# MCCC2 methylcrotonoyl-CoA carboxylase in Sus scrofa

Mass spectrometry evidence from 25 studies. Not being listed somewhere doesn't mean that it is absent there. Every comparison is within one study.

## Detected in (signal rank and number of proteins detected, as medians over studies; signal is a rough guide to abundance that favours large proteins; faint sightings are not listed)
kidney; #560 of 3300 (1 study)
pituitary gland; #990 of 6400 (1 study)
right atrium; #900 of 5200 (1 study)
left atrium; #920 of 5200 (1 study)
heart; #630 of 2400 (1 study)
left ventricle; #930 of 5000 (1 study)
right ventricle; #980 of 5000 (1 study)
liver; #930 of 3700 (2 studies, 520 to 1300)
heart; #570 of 1400 (1 study)
endometrium; #1200 of 5100 (1 study)
heart left ventricle; #860 of 2400 (2 studies, 760 to 950)
pancreas; #1500 of 6500 (2 studies, 1200 to 1800)
anterior pituitary cells; #1600 of 6400 (1 study)
lung; #1500 of 4600 (1 study)
glomerulus; #850 of 1400 (1 study)
sperm; #910 of 1500 (2 studies, 730 to 1100)
sperm; #990 of 1700 (1 study)
skeletal muscle; #1300 of 3000 (1 study)
pancreatic ductal organoids; #2300 of 8300 (1 study)
cerebral cortex; #1700 of 4600 (1 study)
caudate nucleus; #1800 of 5100 (1 study)
artery; #1300 of 2100 (1 study)
breast; #1300 of 2200 (1 study)
cecum; #2100 of 3500 (1 study)
lung; #2800 of 6100 (1 study)
longissimus dorsi muscle; #2700 of 5100 (1 study)
stomach pylorus; #2100 of 3000 (1 study)

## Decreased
Duchenne muscular dystrophy model (DMD exon 52 deletion) vs wild type [skeletal muscle (tibialis cranialis) of 3.5-month-old pigs]: 1.9x (n=3)